anon2A5 (RE28913p) in Drosophila melanogaster

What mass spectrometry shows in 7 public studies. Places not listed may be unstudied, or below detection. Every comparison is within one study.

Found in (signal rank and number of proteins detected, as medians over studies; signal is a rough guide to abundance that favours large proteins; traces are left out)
* flight muscle; #700 of 2200 (1 study)
* S2R+ cells; #1800 of 4200 (1 study)
* testis; #2100 of 5700 (1 study)
* prepupa; #2700 of 6900 (1 study)
* head; #2700 of 5100 (2 studies, 2300 to 3000)

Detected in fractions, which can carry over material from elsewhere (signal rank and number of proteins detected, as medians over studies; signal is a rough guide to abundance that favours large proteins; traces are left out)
* L2-4 cells, membranes; #1000 of 3900 (1 study)